**5570325, Uncharacterized protein in Aedes aegypti**

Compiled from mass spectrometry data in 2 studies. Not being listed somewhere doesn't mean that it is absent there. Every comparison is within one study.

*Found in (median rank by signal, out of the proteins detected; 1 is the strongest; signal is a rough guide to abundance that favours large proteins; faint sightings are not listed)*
testis (Aedes aegypti with Wolbachia pipientis); rank 1100 of 2400 (1 study)
midgut; rank 1600 of 2900 (1 study)

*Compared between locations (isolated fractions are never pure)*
Aedes aegypti | early embryo vs testis | quantified only in testis (n=3)